Title: SM 39:1;O3

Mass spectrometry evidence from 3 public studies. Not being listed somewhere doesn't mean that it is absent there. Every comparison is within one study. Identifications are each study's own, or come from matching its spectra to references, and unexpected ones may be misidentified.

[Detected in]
  liver (Mus musculus) | 1 study
  CD8+ T cells (Mus musculus) | 1 study
  mPDAC1 cells (Mus musculus) | 1 study
  pancreatic cancer cells (Mus musculus) | 1 study

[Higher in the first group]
  phosphoethanolamine (1 day) vs control medium [activated OT-I CD8+ T cells from mice expanded in culture]: 5.4x (n=5)
  phosphoethanolamine (3 days) vs control medium [activated OT-I CD8+ T cells from mice expanded in culture]: 5.6x (n=5)
  phosphoethanolamine (5 days) vs control medium [activated OT-I CD8+ T cells from mice expanded in culture]: 7.5x (n=5)
  lipid-depleted vs lipid-replete serum, in RPMI [KrasG12D; Trp53-null mouse pancreatic ductal adenocarcinoma cells (mPDAC1) cultured in RPMI-1640]: 15x (n=3)
  lipid-depleted vs lipid-replete serum, in TIFM [KrasG12D; Trp53-null mouse pancreatic ductal adenocarcinoma cells (mPDAC1) cultured in TIFM]: 2.4x (n=3)